== Effect of dietary fish oil on distal colon lipids of tumor-bearing rats (negative mode) ==

Rats with colon tumors were fed a diet with or without fish oil, which supplies the omega-3 fatty acids EPA and DHA. Their distal colon lipids were compared by reversed-phase LC-MS in negative-ion mode. Omega-3 fatty acids from the diet replace part of the omega-6 arachidonic acid in membrane phospholipids.

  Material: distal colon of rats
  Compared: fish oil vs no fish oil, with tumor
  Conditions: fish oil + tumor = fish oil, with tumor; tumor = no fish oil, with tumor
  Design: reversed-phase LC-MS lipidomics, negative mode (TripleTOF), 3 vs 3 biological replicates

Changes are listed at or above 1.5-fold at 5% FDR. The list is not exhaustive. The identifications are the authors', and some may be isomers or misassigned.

Of 248 compounds compared, 25 were higher and 38 lower in “fish oil + tumor” than in “tumor”.

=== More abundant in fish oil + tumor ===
PG 44:12: 10x, 3/3 agree; PE P-36:5: 9.8x, 3/3 agree; PE 38:7: 8.7x, 3/3 agree; PG 42:11: 7.7x, 3/3 agree; PE 36:6: 4.8x, 3/3 agree; PC 34:5: 3.9x, 3/3 agree; PE 37:6: 3.8x, 3/3 agree; PC 36:5: 3.1x, 3/3 agree; PC 42:11: 2.9x, 3/3 agree.
PS 38:5: 2.8x, 3/3 agree; PE 37:5: 2.6x, 3/3 agree; PI 38:6: 2.6x, 3/3 agree; PE P-42:6: 2.5x, 3/3 agree; PC 38:7: 2.3x, 3/3 agree; PS 40:6: 2.3x, 3/3 agree; PI 38:5: 2.2x, 3/3 agree; CL 68:1: 2.1x, 3/3 agree; PI 34:1: 2x, 3/3 agree.
PE P-38:6: 1.9x, 3/3 agree; PS 40:5: 1.9x, 3/3 agree; PE 40:6: 1.9x, 3/3 agree; PE 35:2: 1.8x, 3/3 agree; PG 44:11: 1.8x, 3/3 agree; PE 35:1: 1.7x, 3/3 agree; PE P-40:6: 1.6x, 3/3 agree.

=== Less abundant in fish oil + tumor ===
PG 44:8: 7.4x, 3/3 agree; PG 42:8: 7x, 3/3 agree; PG 40:5: 6.8x, 3/3 agree; PG 44:9: 6.6x, 3/3 agree; PS 40:4: 4.7x, 3/3 agree; LPE 24:4: 4.6x, 3/3 agree; PG 38:5: 4.2x, 3/3 agree; PG 40:6: 3.9x, 3/3 agree; PE 40:4: 3.6x, 3/3 agree; PC 38:4: 3x, 3/3 agree; PE P-42:4: 2.9x, 3/3 agree; PG 42:9: 2.9x, 3/3 agree; PG 38:2: 2.9x, 3/3 agree; PG 42:7: 2.9x, 3/3 agree; LPE 22:4: 2.9x, 3/3 agree; PG 40:4: 2.9x, 3/3 agree; PG 44:10: 2.8x, 3/3 agree; FA 22:3: 2.7x, 3/3 agree; PG 38:4: 2.6x, 3/3 agree; PI 40:4: 2.6x, 3/3 agree; PC 42:8: 2.5x, 3/3 agree; PC 40:4: 2.5x, 3/3 agree; PC 42:4: 2.4x, 3/3 agree; PA 34:0: 2.3x, 3/3 agree; PG 36:4: 2.3x, 3/3 agree; FA 24:3: 2.2x, 3/3 agree; PC 36:4: 2.1x, 3/3 agree; PC 34:4: 2.1x, 3/3 agree.
PE P-38:4: 2x, 3/3 agree; PE P-40:4: 2x, 3/3 agree; PA 38:4: 2x, 3/3 agree; PS 38:4: 1.9x, 3/3 agree; PE P-34:3: 1.9x, 3/3 agree; PE 42:4: 1.8x, 3/3 agree; PE P-40:3: 1.8x, 3/3 agree; PE P-38:3: 1.8x, 3/3 agree; PG 36:3: 1.7x, 3/3 agree; PC 42:5: 1.7x, 3/3 agree.

Several highly unsaturated species rise with fish oil, including PG 44:12, PE P-36:5, PE 38:7 and PE 36:6. Arachidonate-type species with four double bonds decline, including PE 40:4, PC 38:4, PC 40:4 and PE P-38:4. The material is distal colon from tumor-bearing animals and may mix tumor with surrounding mucosa.